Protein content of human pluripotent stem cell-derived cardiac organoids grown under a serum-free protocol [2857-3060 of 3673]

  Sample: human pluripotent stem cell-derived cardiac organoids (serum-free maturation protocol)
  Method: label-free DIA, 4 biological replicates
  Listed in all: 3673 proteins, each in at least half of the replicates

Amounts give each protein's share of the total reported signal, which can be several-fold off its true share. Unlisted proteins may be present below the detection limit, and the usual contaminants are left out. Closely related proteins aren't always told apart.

| rank | symbol | description | amount (ppm) | detected in |
| --- | --- | --- | --- | --- |
| 2857 | NT5C2 | Cytosolic purine 5'-nucleotidase | 11 | 4/4 |
| 2858 | SEC16A | Protein transport protein Sec16A | 11 | 4/4 |
| 2859 | CNOT7 | CCR4-NOT transcription complex subunit 7 | 11 | 4/4 |
| 2860 | PRRC2C | Protein PRRC2C | 11 | 4/4 |
| 2861 | GIPC1 | PDZ domain-containing protein GIPC1 | 11 | 4/4 |
| 2862 | ANTXR1 | Anthrax toxin receptor 1 | 11 | 4/4 |
| 2863 | SIRT5 | NAD-dependent protein deacylase sirtuin-5, mitochondrial | 11 | 4/4 |
| 2864 | LRPAP1 | Alpha-2-macroglobulin receptor-associated protein | 11 | 4/4 |
| 2865 | PRKAB2 | 5'-AMP-activated protein kinase subunit beta-2 | 11 | 4/4 |
| 2866 | UBAC2 | Ubiquitin-associated domain-containing protein 2 | 11 | 4/4 |
| 2867 | VPS28 | Vacuolar protein sorting-associated protein 28 homolog | 11 | 4/4 |
| 2868 | GOLGB1 | Golgin subfamily B member 1 | 11 | 4/4 |
| 2869 | GTF3C2 | General transcription factor 3C polypeptide 2 | 11 | 4/4 |
| 2870 | FLAD1 | FAD synthase | 11 | 4/4 |
| 2871 | GATA4 | Transcription factor GATA-4 | 11 | 4/4 |
| 2872 | UFC1 | Ubiquitin-fold modifier-conjugating enzyme 1 | 11 | 4/4 |
| 2873 | CP | Ceruloplasmin | 11 | 4/4 |
| 2874 | ANGPTL2 | Angiopoietin-related protein 2 | 11 | 4/4 |
| 2875 | CAB39 | Calcium-binding protein 39 | 11 | 4/4 |
| 2876 | C3 | Complement C3 | 11 | 4/4 |
| 2877 | QPCTL | Glutaminyl-peptide cyclotransferase-like protein | 11 | 4/4 |
| 2878 | RBM17 | Splicing factor 45 | 11 | 4/4 |
| 2879 | PNPLA6 | Patatin-like phospholipase domain-containing protein 6 | 11 | 4/4 |
| 2880 | AP3S1 | AP-3 complex subunit sigma-1 | 11 | 4/4 |
| 2881 | TBL2 | Transducin beta-like protein 2 | 11 | 4/4 |
| 2882 | SLC25A46 | Mitochondrial outer membrane protein SLC25A46 | 11 | 4/4 |
| 2883 | ARHGEF7 | Rho guanine nucleotide exchange factor 7 | 11 | 4/4 |
| 2884 | ITM2B | Integral membrane protein 2B | 11 | 4/4 |
| 2885 | BCS1L | Mitochondrial chaperone BCS1 | 11 | 4/4 |
| 2886 | YLPM1 | YLP motif-containing protein 1 | 11 | 4/4 |
| 2887 | TFIP11 | Tuftelin-interacting protein 11 | 11 | 3/4 |
| 2888 | LPCAT1 | Lysophosphatidylcholine acyltransferase 1 | 11 | 4/4 |
| 2889 | PWP2 | Periodic tryptophan protein 2 homolog | 11 | 4/4 |
| 2890 | RFC2 | Replication factor C subunit 2 | 11 | 4/4 |
| 2891 | APLP2 | Amyloid beta precursor like protein 2 | 11 | 4/4 |
| 2892 | SF3B5 | Splicing factor 3B subunit 5 | 11 | 4/4 |
| 2893 | SLC7A5 | Large neutral amino acids transporter small subunit 1 | 11 | 4/4 |
| 2894 | TMEM263 | Transmembrane protein 263 | 11 | 3/4 |
| 2895 | INTS10 | Integrator complex subunit 10 | 10 | 4/4 |
| 2896 | ADGRL2 | Adhesion G protein-coupled receptor L2 | 10 | 3/4 |
| 2897 | POLR1C | DNA-directed RNA polymerases I and III subunit RPAC1 | 10 | 4/4 |
| 2898 | POLR2A | DNA-directed RNA polymerase II subunit RPB1 | 10 | 4/4 |
| 2899 | PLEKHA1 | Pleckstrin homology domain-containing family A member 1 | 10 | 4/4 |
| 2900 | PES1 | Pescadillo homolog | 10 | 4/4 |
| 2901 | CETN2 | Centrin-2 | 10 | 4/4 |
| 2902 | MBD3 | Methyl-CpG-binding domain protein 3 | 10 | 4/4 |
| 2903 | RRS1 | Ribosome biogenesis regulatory protein homolog | 10 | 4/4 |
| 2904 | MYOZ1 | Myozenin-1 | 10 | 4/4 |
| 2905 | FARS2 | Phenylalanine--tRNA ligase, mitochondrial | 10 | 4/4 |
| 2906 | DPF3 | Zinc finger protein DPF3 | 10 | 4/4 |
| 2907 | TOMM34 | Mitochondrial import receptor subunit TOM34 | 10 | 4/4 |
| 2908 | CYFIP2 | Cytoplasmic FMR1-interacting protein 2 | 10 | 4/4 |
| 2909 | MT-ND4 | NADH-ubiquinone oxidoreductase chain 4 | 10 | 4/4 |
| 2910 | WDR37 | WD repeat-containing protein 37 | 10 | 4/4 |
| 2911 | SIN3A | Paired amphipathic helix protein Sin3a | 10 | 4/4 |
| 2912 | PEX5 | Peroxisomal targeting signal 1 receptor | 10 | 4/4 |
| 2913 | TBC1D13 | TBC1 domain family member 13 | 10 | 4/4 |
| 2914 | IRGQ | Immunity-related GTPase family Q protein | 10 | 4/4 |
| 2915 | MBD1 | Methyl-CpG-binding domain protein 1 | 10 | 4/4 |
| 2916 | JAGN1 | Protein jagunal homolog 1 | 10 | 4/4 |
| 2917 | LEFTY2 | Left-right determination factor 2 | 10 | 4/4 |
| 2918 | CCDC90B | Coiled-coil domain-containing protein 90B, mitochondrial | 10 | 4/4 |
| 2919 | NUP153 | Nuclear pore complex protein Nup153 | 10 | 4/4 |
| 2920 | PLCG1 | 1-phosphatidylinositol 4,5-bisphosphate phosphodiesterase gamma-1 | 10 | 4/4 |
| 2921 | PTRH2 | Peptidyl-tRNA hydrolase 2, mitochondrial | 10 | 4/4 |
| 2922 | ABRAXAS2 | BRISC complex subunit Abraxas 2 | 10 | 4/4 |
| 2923 | GGCX | Vitamin K-dependent gamma-carboxylase | 10 | 4/4 |
| 2924 | ANGPT1 | Angiopoietin-1 | 10 | 4/4 |
| 2925 | IWS1 | Protein IWS1 homolog | 10 | 4/4 |
| 2926 | ARSB | Arylsulfatase B | 10 | 4/4 |
| 2927 | ABCF2 | ATP-binding cassette sub-family F member 2 | 10 | 4/4 |
| 2928 | CDC73 | Parafibromin | 10 | 4/4 |
| 2929 | GTF3C3 | General transcription factor 3C polypeptide 3 | 10 | 4/4 |
| 2930 | DNAAF5 | Dynein axonemal assembly factor 5 | 10 | 4/4 |
| 2931 | OSGEP | tRNA N6-adenosine threonylcarbamoyltransferase | 10 | 4/4 |
| 2932 | AMT | Aminomethyltransferase, mitochondrial | 10 | 4/4 |
| 2933 | MAPKAPK2 | MAP kinase-activated protein kinase 2 | 9.9 | 4/4 |
| 2934 | ARHGAP17 | Rho GTPase-activating protein 17 | 9.9 | 4/4 |
| 2935 | VPS26C | Vacuolar protein sorting-associated protein 26C | 9.9 | 4/4 |
| 2936 | HDHD3 | Haloacid dehalogenase-like hydrolase domain-containing protein 3 | 9.9 | 4/4 |
| 2937 | RFC3 | Replication factor C subunit 3 | 9.9 | 4/4 |
| 2938 | WRNIP1 | ATPase WRNIP1 | 9.9 | 4/4 |
| 2939 | CREB1 | Cyclic AMP-responsive element-binding protein 1 | 9.8 | 4/4 |
| 2940 | ARMCX3 | Armadillo repeat-containing X-linked protein 3 | 9.8 | 4/4 |
| 2941 | BCAT1 | Branched-chain-amino-acid aminotransferase, cytosolic | 9.8 | 3/4 |
| 2942 | RER1 | Protein RER1 | 9.8 | 4/4 |
| 2943 | RAB9B | Ras-related protein Rab-9B | 9.8 | 4/4 |
| 2944 | PLEKHA2 | Pleckstrin homology domain-containing family A member 2 | 9.8 | 4/4 |
| 2945 | SART1 | U4/U6.U5 tri-snRNP-associated protein 1 | 9.8 | 4/4 |
| 2946 | ATG3 | Ubiquitin-like-conjugating enzyme ATG3 | 9.8 | 4/4 |
| 2947 | LSM14A | Protein LSM14 homolog A | 9.8 | 4/4 |
| 2948 | POLG | DNA polymerase subunit gamma-1 | 9.8 | 4/4 |
| 2949 | BRK1 | Protein BRICK1 | 9.8 | 4/4 |
| 2950 | CDIPT | CDP-diacylglycerol--inositol 3-phosphatidyltransferase | 9.7 | 4/4 |
| 2951 | HERC4 | Probable E3 ubiquitin-protein ligase HERC4 | 9.7 | 4/4 |
| 2952 | NOLC1 | Nucleolar and coiled-body phosphoprotein 1 | 9.7 | 4/4 |
| 2953 | NUDT2 | Bis(5'-nucleosyl)-tetraphosphatase [asymmetrical] | 9.7 | 4/4 |
| 2954 | HSD17B11 | Estradiol 17-beta-dehydrogenase 11 | 9.7 | 4/4 |
| 2955 | EIF2B3 | Translation initiation factor eIF2B subunit gamma | 9.7 | 4/4 |
| 2956 | GIT2 | ARF GTPase-activating protein GIT2 | 9.7 | 4/4 |
| 2957 | COG2 | Conserved oligomeric Golgi complex subunit 2 | 9.7 | 4/4 |
| 2958 | RPRD2 | Regulation of nuclear pre-mRNA domain-containing protein 2 | 9.7 | 4/4 |
| 2959 | PPTC7 | Protein phosphatase PTC7 homolog | 9.7 | 4/4 |
| 2960 | CTCF | Transcriptional repressor CTCF | 9.7 | 4/4 |
| 2961 | VARS2 | Valine--tRNA ligase, mitochondrial | 9.7 | 4/4 |
| 2962 | SLIT3 | Slit homolog 3 protein | 9.6 | 4/4 |
| 2963 | SRC | Proto-oncogene tyrosine-protein kinase Src | 9.6 | 4/4 |
| 2964 | COMTD1 | Catechol O-methyltransferase domain-containing protein 1 | 9.6 | 4/4 |
| 2965 | POLR2H | DNA-directed RNA polymerases I, II, and III subunit RPABC3 | 9.6 | 4/4 |
| 2966 | NBPF10 | NBPF family member NBPF10 | 9.6 | 4/4 |
| 2967 | NIBAN1 | Protein Niban 1 | 9.6 | 4/4 |
| 2968 | CTR9 | RNA polymerase-associated protein CTR9 homolog | 9.6 | 4/4 |
| 2969 | UNC45A | Protein unc-45 homolog A | 9.6 | 4/4 |
| 2970 | TFB1M | Dimethyladenosine transferase 1, mitochondrial | 9.5 | 4/4 |
| 2971 | SUPT6H | Transcription elongation factor SPT6 | 9.5 | 4/4 |
| 2972 | NME6 | Nucleoside diphosphate kinase 6 | 9.5 | 4/4 |
| 2973 | NR2F6 | Nuclear receptor subfamily 2 group F member 6 | 9.5 | 4/4 |
| 2974 | RTF1 | RNA polymerase-associated protein RTF1 homolog | 9.5 | 4/4 |
| 2975 | NAGLU | Alpha-N-acetylglucosaminidase | 9.5 | 4/4 |
| 2976 | ATP6V1H | V-type proton ATPase subunit H | 9.5 | 4/4 |
| 2977 | UBR3 | E3 ubiquitin-protein ligase UBR3 | 9.5 | 4/4 |
| 2978 | NSUN4 | 5-cytosine rRNA methyltransferase NSUN4 | 9.5 | 4/4 |
| 2979 | ALG9 | Alpha-1,2-mannosyltransferase ALG9 | 9.5 | 4/4 |
| 2980 | WASHC5 | WASH complex subunit 5 | 9.5 | 4/4 |
| 2981 | VPS36 | Vacuolar protein-sorting-associated protein 36 | 9.4 | 4/4 |
| 2982 | TRIM24 | Transcription intermediary factor 1-alpha | 9.4 | 4/4 |
| 2983 | RHOG | Rho-related GTP-binding protein RhoG | 9.4 | 4/4 |
| 2984 | UBXN7 | UBX domain-containing protein 7 | 9.4 | 4/4 |
| 2985 | ATG9A | Autophagy-related protein 9A | 9.4 | 4/4 |
| 2986 | EPB41 | Protein 4.1 | 9.4 | 4/4 |
| 2987 | NEU1 | Sialidase-1 | 9.4 | 4/4 |
| 2988 | ASH2L | Set1/Ash2 histone methyltransferase complex subunit ASH2 | 9.3 | 4/4 |
| 2989 | MGME1 | Mitochondrial genome maintenance exonuclease 1 | 9.3 | 4/4 |
| 2990 | ELP1 | Elongator complex protein 1 | 9.3 | 4/4 |
| 2991 | TCEA3 | Transcription elongation factor A protein 3 | 9.3 | 4/4 |
| 2992 | TBL3 | Transducin beta-like protein 3 | 9.3 | 4/4 |
| 2993 | NEDD4L | E3 ubiquitin-protein ligase NEDD4-like | 9.3 | 4/4 |
| 2994 | CZIB | CXXC motif containing zinc binding protein | 9.3 | 4/4 |
| 2995 | ITPRIP | Inositol 1,4,5-trisphosphate receptor-interacting protein | 9.2 | 4/4 |
| 2996 | RAB23 | Ras-related protein Rab-23 | 9.2 | 4/4 |
| 2997 | SEH1L | Nucleoporin SEH1 | 9.2 | 4/4 |
| 2998 | PARN | Poly(A)-specific ribonuclease PARN | 9.2 | 4/4 |
| 2999 | LUZP1 | Leucine zipper protein 1 | 9.2 | 4/4 |
| 3000 | COL22A1 | Collagen alpha-1(XXII) chain | 9.2 | 4/4 |
| 3001 | POLD1 | DNA polymerase delta catalytic subunit | 9.2 | 4/4 |
| 3002 | BCL7C | B-cell CLL/lymphoma 7 protein family member C | 9.1 | 4/4 |
| 3003 | LIN28B | Protein lin-28 homolog B | 9.1 | 4/4 |
| 3004 | MSI1 | RNA-binding protein Musashi homolog 1 | 9.1 | 4/4 |
| 3005 | AGO2 | Protein argonaute-2 | 9.1 | 4/4 |
| 3006 | TMEM214 | Transmembrane protein 214 | 9.1 | 4/4 |
| 3007 | UBL4A | Ubiquitin-like protein 4A | 9.1 | 4/4 |
| 3008 | TOM1L2 | TOM1-like protein 2 | 9.1 | 4/4 |
| 3009 | NUP188 | Nucleoporin NUP188 | 9 | 4/4 |
| 3010 | CLASP2 | CLIP-associating protein 2 | 9 | 4/4 |
| 3011 | SPR | Sepiapterin reductase | 9 | 4/4 |
| 3012 | FOXK1 | Forkhead box protein K1 | 9 | 4/4 |
| 3013 | DST | Dystonin | 9 | 4/4 |
| 3014 | HMGN5 | High mobility group nucleosome-binding domain-containing protein 5 | 9 | 4/4 |
| 3015 | DHX38 | Pre-mRNA-splicing factor ATP-dependent RNA helicase PRP16 | 9 | 3/4 |
| 3016 | LAMTOR5 | Ragulator complex protein LAMTOR5 | 9 | 3/4 |
| 3017 | NELFB | Negative elongation factor B | 9 | 4/4 |
| 3018 | HDAC6 | Protein deacetylase HDAC6 | 8.9 | 4/4 |
| 3019 | SYNE1 | Nesprin-1 | 8.9 | 4/4 |
| 3020 | NOP9 | Nucleolar protein 9 | 8.9 | 4/4 |
| 3021 | CEBPZ | CCAAT/enhancer-binding protein zeta | 8.9 | 4/4 |
| 3022 | RAMAC | RNA guanine-N7 methyltransferase activating subunit | 8.9 | 4/4 |
| 3023 | RNF126 | E3 ubiquitin-protein ligase RNF126 | 8.9 | 4/4 |
| 3024 | PEPD | Xaa-Pro dipeptidase | 8.9 | 4/4 |
| 3025 | PDCD11 | Protein RRP5 homolog | 8.9 | 4/4 |
| 3026 | PRKCA | Protein kinase C alpha type | 8.8 | 4/4 |
| 3027 | SOD3 | Extracellular superoxide dismutase [Cu-Zn] | 8.8 | 4/4 |
| 3028 | EIF4B | Eukaryotic translation initiation factor 4B | 8.8 | 4/4 |
| 3029 | PPP6C | Serine/threonine-protein phosphatase 6 catalytic subunit | 8.8 | 4/4 |
| 3030 | DPYSL4 | Dihydropyrimidinase-related protein 4 | 8.8 | 4/4 |
| 3031 | TKFC | Triokinase/FMN cyclase | 8.7 | 4/4 |
| 3032 | THOP1 | Thimet oligopeptidase | 8.7 | 4/4 |
| 3033 | FADS2 | Acyl-CoA 6-desaturase | 8.7 | 4/4 |
| 3034 | KRT7 | Keratin, type II cytoskeletal 7 | 8.7 | 4/4 |
| 3035 | CEND1 | Cell cycle exit and neuronal differentiation protein 1 | 8.7 | 4/4 |
| 3036 | PRMT3 | Protein arginine N-methyltransferase 3 | 8.7 | 4/4 |
| 3037 | NUP62 | Nuclear pore glycoprotein p62 | 8.7 | 4/4 |
| 3038 | CPT1B | Carnitine O-palmitoyltransferase 1, muscle isoform | 8.6 | 4/4 |
| 3039 | ENTPD1 | Ectonucleoside triphosphate diphosphohydrolase 1 | 8.6 | 4/4 |
| 3040 | INTS4 | Integrator complex subunit 4 | 8.6 | 4/4 |
| 3041 | PBX1 | Pre-B-cell leukemia transcription factor 1 | 8.6 | 4/4 |
| 3042 | BABAM1 | BRISC and BRCA1-A complex member 1 | 8.6 | 4/4 |
| 3043 | IFI16 | Gamma-interferon-inducible protein 16 | 8.6 | 4/4 |
| 3044 | PLA2G15 | Lysosomal phospholipase A and acyltransferase | 8.6 | 4/4 |
| 3045 | POGLUT1 | Protein O-glucosyltransferase 1 | 8.5 | 4/4 |
| 3046 | RABGAP1 | Rab GTPase-activating protein 1 | 8.5 | 4/4 |
| 3047 | RELA | Transcription factor p65 | 8.5 | 4/4 |
| 3048 | RAB27A | Ras-related protein Rab-27A | 8.5 | 4/4 |
| 3049 | ATP11A | Phospholipid-transporting ATPase IH | 8.5 | 3/4 |
| 3050 | EPHA2 | Ephrin type-A receptor 2 | 8.5 | 4/4 |
| 3051 | MFAP1 | Microfibrillar-associated protein 1 | 8.5 | 4/4 |
| 3052 | BCO2 | Carotenoid-cleaving dioxygenase, mitochondrial | 8.5 | 4/4 |
| 3053 | RBBP5 | Retinoblastoma-binding protein 5 | 8.5 | 4/4 |
| 3054 | WDR33 | pre-mRNA 3' end processing protein WDR33 | 8.5 | 4/4 |
| 3055 | LDAH | Lipid droplet-associated hydrolase | 8.5 | 4/4 |
| 3056 | TCAF1 | TRPM8 channel-associated factor 1 | 8.5 | 4/4 |
| 3057 | CWC22 | Pre-mRNA-splicing factor CWC22 homolog | 8.4 | 3/4 |
| 3058 | ARHGEF2 | Rho guanine nucleotide exchange factor 2 | 8.4 | 4/4 |
| 3059 | RABEP2 | Rab GTPase-binding effector protein 2 | 8.4 | 4/4 |
| 3060 | COMMD2 | COMM domain-containing protein 2 | 8.4 | 4/4 |